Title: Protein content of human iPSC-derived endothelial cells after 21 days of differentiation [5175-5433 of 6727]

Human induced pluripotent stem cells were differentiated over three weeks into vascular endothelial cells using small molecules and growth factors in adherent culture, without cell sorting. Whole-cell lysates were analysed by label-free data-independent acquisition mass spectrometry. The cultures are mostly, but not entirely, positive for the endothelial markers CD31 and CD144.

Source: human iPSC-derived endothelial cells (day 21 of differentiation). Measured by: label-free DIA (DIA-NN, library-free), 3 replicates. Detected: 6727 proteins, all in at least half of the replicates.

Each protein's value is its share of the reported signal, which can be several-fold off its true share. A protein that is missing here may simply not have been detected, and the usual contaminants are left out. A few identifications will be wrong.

• TAF1, Transcription initiation factor TFIID subunit 1 [P21675]	6.4 ppm
• MTHFR, Methylenetetrahydrofolate reductase (NADPH) [P42898]	6.4 ppm
• XPR1, Solute carrier family 53 member 1 [Q9UBH6]	6.4 ppm
• CASP10, Caspase-10 [Q92851]	6.4 ppm
• TLE3, Transducin-like enhancer protein 3 [Q04726]	6.4 ppm
• TMEM87B, Transmembrane protein 87B [Q96K49]	6.4 ppm
• ATP11B, Phospholipid-transporting ATPase IF [Q9Y2G3]	6.4 ppm
• OXR1, Oxidation resistance protein 1 [Q8N573]	6.3 ppm
• PRKRIP1, PRKR-interacting protein 1 [Q9H875]	6.3 ppm
• TGS1, Trimethylguanosine synthase [Q96RS0]	6.3 ppm
• RFLNB, Refilin-B [Q8N5W9]	6.3 ppm
• ARHGEF11, Rho guanine nucleotide exchange factor 11 [O15085]	6.3 ppm
• ATN1, Atrophin-1 [P54259]	6.3 ppm
• ARHGAP12, Rho GTPase-activating protein 12 [Q8IWW6]	6.3 ppm
• PHF2, Lysine-specific demethylase PHF2 [O75151]	6.3 ppm
• TRAPPC2/TRAPPC2B, Trafficking protein particle complex subunit 2 [P0DI81]	6.3 ppm
• EPB41L1, Band 4.1-like protein 1 [Q9H4G0]	6.3 ppm
• UBXN8, UBX domain-containing protein 8 [O00124]	6.3 ppm
• KIFAP3, Kinesin-associated protein 3 [Q92845]	6.3 ppm
• MTMR1, Phosphatidylinositol-3-phosphate phosphatase MTMR1 [Q13613]	6.3 ppm
• PRCC, Proline-rich protein PRCC [Q92733]	6.3 ppm
• GOLGA1, Golgin subfamily A member 1 [Q92805]	6.3 ppm
• KCTD21, BTB/POZ domain-containing protein KCTD21 [Q4G0X4]	6.3 ppm
• SMG6, Telomerase-binding protein EST1A [Q86US8]	6.3 ppm
• MRS2, Magnesium transporter MRS2 homolog, mitochondrial [Q9HD23]	6.3 ppm
• PRMT9, Protein arginine N-methyltransferase 9 [Q6P2P2]	6.3 ppm
• SMG1, Serine/threonine-protein kinase SMG1 [Q96Q15]	6.3 ppm
• RBM41, RNA-binding protein 41 [Q96IZ5]	6.3 ppm, seen in 2 of 3
• N4BP1, NEDD4-binding protein 1 [O75113]	6.3 ppm
• ATP11A, Phospholipid-transporting ATPase IH [P98196]	6.3 ppm
• RXRA/RXRB, Retinoic acid receptor RXR-alpha [P19793]	6.3 ppm
• DAAM2, Disheveled-associated activator of morphogenesis 2 [Q86T65]	6.3 ppm
• GPATCH4, G patch domain-containing protein 4 [Q5T3I0]	6.3 ppm
• MEX3D, RNA-binding protein MEX3D [Q86XN8]	6.2 ppm
• LZIC, Protein LZIC [Q8WZA0]	6.2 ppm, seen in 2 of 3
• DMAP1, DNA methyltransferase 1-associated protein 1 [Q9NPF5]	6.2 ppm
• RELB, Transcription factor RelB [Q01201]	6.2 ppm
• AKAP17A, A-kinase anchor protein 17A [Q02040]	6.2 ppm
• HPS6, BLOC-2 complex member HPS6 [Q86YV9]	6.2 ppm
• TATDN3, Deoxyribonuclease TATDN3 [Q17R31]	6.2 ppm
• MRPL32, Large ribosomal subunit protein bL32m [Q9BYC8]	6.2 ppm
• SCARB1, Scavenger receptor class B member 1 [Q8WTV0]	6.2 ppm
• NR2C2AP, Nuclear receptor 2C2-associated protein [Q86WQ0]	6.2 ppm, seen in 2 of 3
• PPFIA3/PPFIA1, Liprin-alpha-3 [O75145]	6.2 ppm
• EHBP1L1, EH domain-binding protein 1-like protein 1 [Q8N3D4]	6.2 ppm
• PNPLA4, Patatin-like phospholipase domain-containing protein 4 [P41247]	6.2 ppm
• DPH1, 2-(3-amino-3-carboxypropyl)histidine synthase subunit 1 [Q9BZG8]	6.2 ppm
• ZDHHC20, Palmitoyltransferase ZDHHC20 [Q5W0Z9]	6.2 ppm
• RDH13, Retinol dehydrogenase 13 [Q8NBN7]	6.2 ppm
• LRRC58, Leucine-rich repeat-containing protein 58 [Q96CX6]	6.1 ppm, seen in 2 of 3
• TTC4, Tetratricopeptide repeat protein 4 [O95801]	6.1 ppm
• CNTNAP3B/CNTNAP3, Contactin-associated protein-like 3B [Q96NU0]	6.1 ppm, seen in 2 of 3
• TAF5L, TAF5-like RNA polymerase II p300/CBP-associated factor-associated factor 65 kDa subunit 5L [O75529]	6.1 ppm
• TOR1AIP2, Torsin-1A-interacting protein 2 [Q8NFQ8]	6.1 ppm
• PDCD2L, Programmed cell death protein 2-like [Q9BRP1]	6.1 ppm
• FAM111B, Serine protease FAM111B [Q6SJ93]	6.1 ppm
• CMIP, C-Maf-inducing protein [Q8IY22]	6.1 ppm
• FAM107B, Protein FAM107B [Q9H098]	6.1 ppm
• ZMIZ2/ZMIZ1, Zinc finger MIZ domain-containing protein 2 [Q8NF64]	6.1 ppm
• SHTN1, Shootin-1 [A0MZ66]	6.1 ppm
• ANKHD1, Ankyrin repeat and KH domain-containing protein 1 [Q8IWZ3]	6.1 ppm
• PRKAG2, 5'-AMP-activated protein kinase subunit gamma-2 [Q9UGJ0]	6.1 ppm
• UFC1, Ubiquitin-fold modifier-conjugating enzyme 1 [Q9Y3C8]	6.1 ppm
• ARID4B, AT-rich interactive domain-containing protein 4B [Q4LE39]	6.1 ppm
• SETD1A, Histone-lysine N-methyltransferase SETD1A [O15047]	6.1 ppm
• SMURF2, E3 ubiquitin-protein ligase SMURF2 [Q9HAU4]	6.1 ppm
• SMARCD3/SMARCD2/SMARCD1, SWI/SNF-related matrix-associated actin-dependent regulator of chromatin subfamily D member 3 [Q6STE5]	6.1 ppm
• RPS19BP1, Active regulator of SIRT1 [Q86WX3]	6 ppm
• ETFRF1, Electron transfer flavoprotein regulatory factor 1 [Q6IPR1]	6 ppm
• ASPHD2, Aspartate beta-hydroxylase domain-containing protein 2 [Q6ICH7]	6 ppm
• CLCN7, H(+)/Cl(-) exchange transporter 7 [P51798]	6 ppm
• NF1, Neurofibromin [P21359]	6 ppm
• SLU7, Pre-mRNA-splicing factor SLU7 [O95391]	6 ppm
• GATAD2B, Transcriptional repressor p66-beta [Q8WXI9]	6 ppm
• DPH2, 2-(3-amino-3-carboxypropyl)histidine synthase subunit 2 [Q9BQC3]	6 ppm
• HCFC2, Host cell factor 2 [Q9Y5Z7]	6 ppm
• TAF2, Transcription initiation factor TFIID subunit 2 [Q6P1X5]	6 ppm
• RERE, Arginine-glutamic acid dipeptide repeats protein [Q9P2R6]	6 ppm
• VARS2, Valine--tRNA ligase, mitochondrial [Q5ST30]	6 ppm
• PHLDA2, Pleckstrin homology-like domain family A member 2 [Q53GA4]	6 ppm
• BDH1, D-beta-hydroxybutyrate dehydrogenase, mitochondrial [Q02338]	6 ppm
• TUBGCP5, Gamma-tubulin complex component 5 [Q96RT8]	6 ppm
• P3H2, Prolyl 3-hydroxylase 2 [Q8IVL5]	6 ppm
• GEMIN8, Gem-associated protein 8 [Q9NWZ8]	6 ppm
• CHURC1, Protein Churchill [Q8WUH1]	6 ppm
• GLUD2, Glutamate dehydrogenase 2, mitochondrial [P49448]	6 ppm
• ZNF800, Zinc finger protein 800 [Q2TB10]	6 ppm
• CYBC1, Cytochrome b-245 chaperone 1 [Q9BQA9]	6 ppm
• PTEN, Phosphatidylinositol 3,4,5-trisphosphate 3-phosphatase and dual-specificity protein phosphatase PTEN [P60484]	6 ppm
• PREX2, Phosphatidylinositol 3,4,5-trisphosphate-dependent Rac exchanger 2 protein [Q70Z35]	5.9 ppm, seen in 2 of 3
• CHM, Rab proteins geranylgeranyltransferase component A 1 [P24386]	5.9 ppm
• RRM2, Ribonucleoside-diphosphate reductase subunit M2 [P31350]	5.9 ppm, seen in 2 of 3
• EPHX4, Epoxide hydrolase 4 [Q8IUS5]	5.9 ppm, seen in 2 of 3
• EED, Polycomb protein EED [O75530]	5.9 ppm
• ATRN, Attractin [O75882]	5.9 ppm
• HMGN5, High mobility group nucleosome-binding domain-containing protein 5 [P82970]	5.9 ppm
• SHKBP1/KCTD3, SH3KBP1-binding protein 1 [Q8TBC3]	5.9 ppm
• MTERF3, Transcription termination factor 3, mitochondrial [Q96E29]	5.9 ppm
• TBC1D16, TBC1 domain family member 16 [Q8TBP0]	5.9 ppm, seen in 2 of 3
• CD46, Membrane cofactor protein [P15529]	5.9 ppm
• FADS3, Fatty acid desaturase 3 [Q9Y5Q0]	5.9 ppm
• TPPP3, Tubulin polymerization-promoting protein family member 3 [Q9BW30]	5.9 ppm, seen in 2 of 3
• TSPYL5, Testis-specific Y-encoded-like protein 5 [Q86VY4]	5.9 ppm
• FBXW9, F-box/WD repeat-containing protein 9 [Q5XUX1]	5.9 ppm
• PDZD8, PDZ domain-containing protein 8 [Q8NEN9]	5.9 ppm
• PGPEP1, Pyroglutamyl-peptidase 1 [Q9NXJ5]	5.9 ppm
• PTCD1, Pentatricopeptide repeat-containing protein 1, mitochondrial [O75127]	5.9 ppm
• ACER2, Alkaline ceramidase 2 [Q5QJU3]	5.9 ppm
• CNOT6L/CNOT6, CCR4-NOT transcription complex subunit 6-like [Q96LI5]	5.9 ppm
• SYNE2, Nesprin-2 [Q8WXH0]	5.9 ppm
• BRD7, Bromodomain-containing protein 7 [Q9NPI1]	5.9 ppm
• CASC3, Protein CASC3 [O15234]	5.9 ppm
• ALS2, Alsin [Q96Q42]	5.9 ppm
• POLG, DNA polymerase subunit gamma-1 [P54098]	5.9 ppm
• ING1, Inhibitor of growth protein 1 [Q9UK53]	5.9 ppm
• CRTC2, CREB-regulated transcription coactivator 2 [Q53ET0]	5.8 ppm, seen in 2 of 3
• SETMAR, Histone-lysine N-methyltransferase SETMAR [Q53H47]	5.8 ppm
• ITPKB/ITPKC, Inositol-trisphosphate 3-kinase B [P27987]	5.8 ppm
• PDXP, Chronophin [Q96GD0]	5.8 ppm
• EMILIN1, EMILIN-1 [Q9Y6C2]	5.8 ppm, seen in 2 of 3
• SLFN13, Schlafen family member 13 [Q68D06]	5.8 ppm, seen in 2 of 3
• GTF2H4, General transcription factor IIH subunit 4 [Q92759]	5.8 ppm
• MED20, Mediator of RNA polymerase II transcription subunit 20 [Q9H944]	5.8 ppm
• TEAD1, Transcriptional enhancer factor TEF-1 [P28347]	5.8 ppm
• TSSC4, U5 small nuclear ribonucleoprotein TSSC4 [Q9Y5U2]	5.8 ppm
• PIGN, GPI ethanolamine phosphate transferase 1 [O95427]	5.8 ppm
• KDM5C, Lysine-specific demethylase 5C [P41229]	5.8 ppm
• BORCS5, BLOC-1-related complex subunit 5 [Q969J3]	5.8 ppm
• ATP8A1, Phospholipid-transporting ATPase IA [Q9Y2Q0]	5.8 ppm, seen in 2 of 3
• RHBDF1, Inactive rhomboid protein 1 [Q96CC6]	5.8 ppm
• WWP2, NEDD4-like E3 ubiquitin-protein ligase WWP2 [O00308]	5.8 ppm
• TCTN3, Tectonic-3 [Q6NUS6]	5.8 ppm
• ACVR1B/TGFBR1, Activin receptor type-1B [P36896]	5.7 ppm
• ADAMTS12, A disintegrin and metalloproteinase with thrombospondin motifs 12 [P58397]	5.7 ppm
• CDK5RAP1, Mitochondrial tRNA methylthiotransferase CDK5RAP1 [Q96SZ6]	5.7 ppm
• USP38, Ubiquitin carboxyl-terminal hydrolase 38 [Q8NB14]	5.7 ppm
• CC2D1B, Coiled-coil and C2 domain-containing protein 1B [Q5T0F9]	5.7 ppm
• SNX15, Sorting nexin-15 [Q9NRS6]	5.7 ppm
• SH3D19, SH3 domain-containing protein 19 [Q5HYK7]	5.7 ppm
• KYAT1, Kynurenine--oxoglutarate transaminase 1 [Q16773]	5.7 ppm
• SGSM3, Small G protein signaling modulator 3 [Q96HU1]	5.7 ppm
• SLC23A2, Solute carrier family 23 member 2 [Q9UGH3]	5.7 ppm
• THG1L, Probable tRNA(His) guanylyltransferase [Q9NWX6]	5.7 ppm
• DIS3L2, DIS3-like exonuclease 2 [Q8IYB7]	5.7 ppm
• NAA20, N-alpha-acetyltransferase 20 [P61599]	5.7 ppm
• CAMSAP1, Calmodulin-regulated spectrin-associated protein 1 [Q5T5Y3]	5.7 ppm
• RAPGEF6/RAPGEF2, Rap guanine nucleotide exchange factor 6 [Q8TEU7]	5.7 ppm
• CCDC80, Coiled-coil domain-containing protein 80 [Q76M96]	5.7 ppm
• PDSS2, All trans-polyprenyl-diphosphate synthase PDSS2 [Q86YH6]	5.7 ppm
• BRI3BP, BRI3-binding protein [Q8WY22]	5.7 ppm
• BRD1, Bromodomain-containing protein 1 [O95696]	5.7 ppm
• SYVN1, E3 ubiquitin-protein ligase synoviolin [Q86TM6]	5.6 ppm
• MED13, Mediator of RNA polymerase II transcription subunit 13 [Q9UHV7]	5.6 ppm
• PUM2, Pumilio homolog 2 [Q8TB72]	5.6 ppm
• PIH1D1, PIH1 domain-containing protein 1 [Q9NWS0]	5.6 ppm
• TECPR2, Tectonin beta-propeller repeat-containing protein 2 [O15040]	5.6 ppm
• RPS6KA5/RPS6KA4, Ribosomal protein S6 kinase alpha-5 [O75582]	5.6 ppm
• ARSD, Arylsulfatase D [P51689]	5.6 ppm
• AADAT, Kynurenine/alpha-aminoadipate aminotransferase, mitochondrial [Q8N5Z0]	5.6 ppm
• AP4E1, AP-4 complex subunit epsilon-1 [Q9UPM8]	5.6 ppm
• ADPRH, ADP-ribosylhydrolase ARH1 [P54922]	5.6 ppm
• C1GALT1C1, C1GALT1-specific chaperone 1 [Q96EU7]	5.6 ppm
• AGTPBP1, Cytosolic carboxypeptidase 1 [Q9UPW5]	5.6 ppm
• SSH3, Protein phosphatase Slingshot homolog 3 [Q8TE77]	5.6 ppm
• AP5M1, AP-5 complex subunit mu-1 [Q9H0R1]	5.6 ppm
• GRK5, G protein-coupled receptor kinase 5 [P34947]	5.6 ppm
• NUDT8, Mitochondrial coenzyme A diphosphatase NUDT8 [Q8WV74]	5.6 ppm
• GIMAP7, GTPase IMAP family member 7 [Q8NHV1]	5.6 ppm, seen in 2 of 3
• FBXO21, F-box only protein 21 [O94952]	5.6 ppm
• TTF2, Transcription termination factor 2 [Q9UNY4]	5.6 ppm
• ALKBH5, RNA demethylase ALKBH5 [Q6P6C2]	5.6 ppm
• MARVELD1, MARVEL domain-containing protein 1 [Q9BSK0]	5.5 ppm
• PIAS4, E3 SUMO-protein ligase PIAS4 [Q8N2W9]	5.5 ppm
• THAP4, Peroxynitrite isomerase THAP4 [Q8WY91]	5.5 ppm, seen in 2 of 3
• ST7, Suppressor of tumorigenicity 7 protein [Q9NRC1]	5.5 ppm
• CBLL1, E3 ubiquitin-protein ligase Hakai [Q75N03]	5.5 ppm
• PLTP, Phospholipid transfer protein [P55058]	5.5 ppm
• KLHL22, Kelch-like protein 22 [Q53GT1]	5.5 ppm
• CDYL, Chromodomain Y-like protein [Q9Y232]	5.5 ppm
• LTBP2, Latent-transforming growth factor beta-binding protein 2 [Q14767]	5.5 ppm
• ALPK3, Alpha-protein kinase 3 [Q96L96]	5.5 ppm
• MED30, Mediator of RNA polymerase II transcription subunit 30 [Q96HR3]	5.5 ppm
• GGA2, ADP-ribosylation factor-binding protein GGA2 [Q9UJY4]	5.5 ppm
• TCF20, Transcription factor 20 [Q9UGU0]	5.5 ppm
• CD59, CD59 glycoprotein [P13987]	5.5 ppm
• CDKN2A, Cyclin-dependent kinase inhibitor 2A [P42771]	5.5 ppm
• UBA7, Ubiquitin-like modifier-activating enzyme 7 [P41226]	5.5 ppm, seen in 2 of 3
• DHFR, Dihydrofolate reductase [P00374]	5.5 ppm, seen in 2 of 3
• TTC28, Tetratricopeptide repeat protein 28 [Q96AY4]	5.5 ppm
• PEX1, Peroxisomal ATPase PEX1 [O43933]	5.5 ppm
• PAK1, Serine/threonine-protein kinase PAK 1 [Q13153]	5.5 ppm
• UBE2B, Ubiquitin-conjugating enzyme E2 B [P63146]	5.5 ppm, seen in 2 of 3
• DIP2A, Disco-interacting protein 2 homolog A [Q14689]	5.5 ppm
• SORL1, Sortilin-related receptor [Q92673]	5.5 ppm, seen in 2 of 3
• PFDN6, Prefoldin subunit 6 [O15212]	5.5 ppm
• SPTBN2, Spectrin beta chain, non-erythrocytic 2 [O15020]	5.5 ppm
• THBS2, Thrombospondin-2 [P35442]	5.5 ppm
• SPRY4, Protein sprouty homolog 4 [Q9C004]	5.4 ppm
• GPAM, Glycerol-3-phosphate acyltransferase 1, mitochondrial [Q9HCL2]	5.4 ppm
• RRN3, RNA polymerase I-specific transcription initiation factor RRN3 [Q9NYV6]	5.4 ppm
• OARD1, ADP-ribose glycohydrolase OARD1 [Q9Y530]	5.4 ppm
• INPP5D, Phosphatidylinositol 3,4,5-trisphosphate 5-phosphatase 1 [Q92835]	5.4 ppm, seen in 2 of 3
• WIPF2, WAS/WASL-interacting protein family member 2 [Q8TF74]	5.4 ppm
• GRK2, Beta-adrenergic receptor kinase 1 [P25098]	5.4 ppm
• SFSWAP, Splicing factor, suppressor of white-apricot homolog [Q12872]	5.4 ppm
• CDC42EP4, Cdc42 effector protein 4 [Q9H3Q1]	5.4 ppm
• PPP2R3A, Serine/threonine-protein phosphatase 2A regulatory subunit B'' subunit alpha [Q06190]	5.4 ppm
• OSTM1, Osteopetrosis-associated transmembrane protein 1 [Q86WC4]	5.4 ppm
• FPGT, Fucose-1-phosphate guanylyltransferase [O14772]	5.4 ppm
• TRIM13, E3 ubiquitin-protein ligase TRIM13 [O60858]	5.4 ppm
• KHDC4, KH homology domain-containing protein 4 [Q7Z7F0]	5.4 ppm
• KMT2D, Histone-lysine N-methyltransferase 2D [O14686]	5.4 ppm
• PCDHGB7/PCDHGB6, Protocadherin gamma-B7 [Q9Y5F8]	5.4 ppm
• ARL5A, ADP-ribosylation factor-like protein 5A [Q9Y689]	5.4 ppm, seen in 2 of 3
• WRN, Bifunctional 3'-5' exonuclease/ATP-dependent helicase WRN [Q14191]	5.4 ppm
• MTNAP1, Mitochondrial nucleoid-associated protein 1 [Q9BSJ5]	5.4 ppm
• FEM1B, Protein fem-1 homolog B [Q9UK73]	5.4 ppm
• SRCAP, Helicase SRCAP [Q6ZRS2]	5.4 ppm
• SLC25A29, Mitochondrial basic amino acids transporter [Q8N8R3]	5.4 ppm
• TSC1, Hamartin [Q92574]	5.4 ppm
• ASPM, Abnormal spindle-like microcephaly-associated protein [Q8IZT6]	5.4 ppm, seen in 2 of 3
• SLC35C2, Solute carrier family 35 member C2 [Q9NQQ7]	5.4 ppm
• GPATCH8, G patch domain-containing protein 8 [Q9UKJ3]	5.4 ppm
• PHKA2, Phosphorylase b kinase regulatory subunit alpha, liver isoform [P46019]	5.4 ppm, seen in 2 of 3
• REXO4, RNA exonuclease 4 [Q9GZR2]	5.3 ppm
• INO80C, INO80 complex subunit C [Q6PI98]	5.3 ppm
• RAD1, Cell cycle checkpoint protein RAD1 [O60671]	5.3 ppm
• PCBP4, Poly(rC)-binding protein 4 [P57723]	5.3 ppm
• ATF7, Cyclic AMP-dependent transcription factor ATF-7 [P17544]	5.3 ppm
• GRAMD1B/GRAMD1A, Protein Aster-B [Q3KR37]	5.3 ppm
• SP1, Transcription factor Sp1 [P08047]	5.3 ppm
• PHKA1, Phosphorylase b kinase regulatory subunit alpha, skeletal muscle isoform [P46020]	5.3 ppm
• HLTF, Helicase-like transcription factor [Q14527]	5.3 ppm
• TRIM21, E3 ubiquitin-protein ligase TRIM21 [P19474]	5.3 ppm
• TPCN1, Two pore channel protein 1 [Q9ULQ1]	5.3 ppm
• COL14A1, Collagen alpha-1(XIV) chain [Q05707]	5.3 ppm, seen in 2 of 3
• PHF23, PHD finger protein 23 [Q9BUL5]	5.3 ppm
• CLU, Clusterin [P10909]	5.3 ppm
• PPP1R35, Protein phosphatase 1 regulatory subunit 35 [Q8TAP8]	5.3 ppm, seen in 2 of 3
• ZFYVE26, Zinc finger FYVE domain-containing protein 26 [Q68DK2]	5.3 ppm
• ELOC, Elongin-C [Q15369]	5.3 ppm
• DNAJC21, DnaJ homolog subfamily C member 21 [Q5F1R6]	5.3 ppm
• ATP7B, Copper-transporting ATPase 2 [P35670]	5.3 ppm
• SH2D4A, SH2 domain-containing protein 4A [Q9H788]	5.3 ppm, seen in 2 of 3
• CARD11, Caspase recruitment domain-containing protein 11 [Q9BXL7]	5.3 ppm, seen in 2 of 3
• SNAP47, Synaptosomal-associated protein 47 [Q5SQN1]	5.3 ppm
• PTP4A2/PTP4A1, Protein tyrosine phosphatase type IVA 2 [Q12974]	5.3 ppm
• POLE3, DNA polymerase epsilon subunit 3 [Q9NRF9]	5.3 ppm
• AIFM2, Ferroptosis suppressor protein 1 [Q9BRQ8]	5.3 ppm
• PEX26, Peroxisome assembly protein 26 [Q7Z412]	5.2 ppm
• PITX3/PITX2, Pituitary homeobox 3 [O75364]	5.2 ppm, seen in 2 of 3
• GPATCH11, G patch domain-containing protein 11 [Q8N954]	5.2 ppm
• RAD23A/RAD23B, UV excision repair protein RAD23 homolog A [P54725]	5.2 ppm
• UNG, Uracil-DNA glycosylase [P13051]	5.2 ppm
• RHOQ, Rho-related GTP-binding protein RhoQ [P17081]	5.2 ppm
• LGALS8, Galectin-8 [O00214]	5.2 ppm
• PROM1, Prominin-1 [O43490]	5.2 ppm, seen in 2 of 3
• TBC1D8B, TBC1 domain family member 8B [Q0IIM8]	5.2 ppm
• NSMAF, Protein FAN [Q92636]	5.2 ppm